**Nefh, Neurofilament heavy polypeptide, Rattus norvegicus**

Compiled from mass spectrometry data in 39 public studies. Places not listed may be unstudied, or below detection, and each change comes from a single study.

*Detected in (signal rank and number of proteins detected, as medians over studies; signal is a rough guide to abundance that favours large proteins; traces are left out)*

• trigeminal ganglion [no. 8 of 4800 (1 study)]
• cerebellar white matter [no. 31 of 4900 (1 study)]
• spinal cord [no. 76 of 5500 (4 studies, 36 to 190)]
• spinal dorsal horn [no. 47 of 1700 (1 study)]
• visual cortex [no. 78 of 1900 (1 study)]
• cerebellum molecular layer [no. 150 of 5100 (1 study)]
• cochlea [no. 98 of 2000 (1 study)]
• lateral septum [no. 140 of 3800 (1 study)]
• neocortex [no. 130 of 3300 (1 study)]
• hippocampus [no. 160 of 4200 (10 studies, middle half 140 to 240)]
• medial prefrontal cortex [no. 200 of 4500 (1 study)]
• cerebral cortex [no. 220 of 3900 (1 study)]
• brain [no. 210 of 3100 (6 studies, 45 to 360)]
• nucleus accumbens [no. 420 of 5900 (2 studies, 190 to 660)]
• medial amygdala [no. 740 of 4500 (1 study)]
• frontal cortex [no. 1100 of 5800 (2 studies, 520 to 1600)]
• ependymal cells [no. 630 of 1100 (1 study)]
• neurointermediate lobe of pituitary [no. 1700 of 7400 (2 studies, 1600 to 1800)]
• INS-1E cells [no. 3500 of 10000 (1 study)]
• cultured neuronal cells [no. 2800 of 6300 (1 study)]
• cardiomyocytes [no. 3500 of 5500 (1 study)]

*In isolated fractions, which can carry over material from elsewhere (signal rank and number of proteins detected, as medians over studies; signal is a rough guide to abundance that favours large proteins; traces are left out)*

• INS-1E cells, nucleus [no. 620 of 9300 (1 study)]
• frontal cortex, synaptosomes [no. 720 of 6700 (1 study)]
• hippocampus, synaptoneurosomes [no. 1000 of 3800 (1 study)]

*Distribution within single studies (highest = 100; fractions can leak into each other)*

• brain 100
• fractions of INS-1E cells: nucleus 100, whole 6, cytoplasm 4, membranes 1

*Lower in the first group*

• hippocampus of 8.5-month-old male rats | NHE6 knockout vs wild type | 1.7-fold (n=7)
• rat INS-1E insulinoma cells | thapsigargin 200 nM (24 h) vs untreated | 1.4-fold (n=2)

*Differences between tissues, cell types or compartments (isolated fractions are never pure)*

• Rattus norvegicus | brain vs liver | quantified only in brain (n=3)
• Rattus norvegicus INS-1E cells | cytoplasm vs total lysate | 2-fold lower (n=3)
• Rattus norvegicus INS-1E cells | membrane fraction vs total lysate | 6.6-fold lower (n=3)
• Rattus norvegicus INS-1E cells | nucleus vs total lysate | 15-fold higher (n=3)
• Rattus norvegicus | liver vs brain | quantified only in brain (n=8, technical repeats)